**Q59FR8 – Galectin in Homo sapiens**

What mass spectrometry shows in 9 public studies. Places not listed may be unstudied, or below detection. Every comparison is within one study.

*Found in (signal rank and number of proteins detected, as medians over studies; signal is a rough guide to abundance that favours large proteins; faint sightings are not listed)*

coronary artery smooth muscle cells: #360 of 3600 (2 studies, 180 to 530)
craniopharyngioma: #970 of 5300 (1 study)
mitral valve: #400 of 780 (1 study)
liver microtissues: #570 of 1300 (1 study)
hTERT-BJ-5ta fibroblasts: #820 of 2300 (1 study)
blood platelets: #2400 of 4100 (1 study)

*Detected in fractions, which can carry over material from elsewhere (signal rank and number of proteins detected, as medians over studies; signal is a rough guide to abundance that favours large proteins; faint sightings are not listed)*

monocyte-derived macrophages, cell surface: #120 of 890 (1 study)

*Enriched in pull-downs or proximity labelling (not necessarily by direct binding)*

TLR7 probe vs IgG control — streptavidin pull-downs of cell-surface proximity-labelled human MEL562 melanoma cells — 20× (n=3)